Title: Rhodotorula toruloides RHTO_02024, Uncharacterized protein

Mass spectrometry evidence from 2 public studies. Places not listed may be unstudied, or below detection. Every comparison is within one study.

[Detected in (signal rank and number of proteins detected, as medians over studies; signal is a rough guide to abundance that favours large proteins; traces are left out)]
* cultured cells	no. 850 of 2600 (2 studies, 360 to 1300)

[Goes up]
* 120 h stationary phase vs 48 h exponential phase [Rhodotorula toruloides cells grown on xylose in batch bioreactors]: 9-fold (n=3)
* 168 h late stationary phase vs 48 h exponential phase [Rhodotorula toruloides cells grown on xylose in batch bioreactors]: 12-fold (n=3)

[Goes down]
* adapted strain with 20 mmol/L H2O2 (171 h) vs parental strain without H2O2 (168 h), both in late stationary phase [Rhodotorula toruloides cells grown on xylose in batch bioreactors]: 1.5-fold (n=3)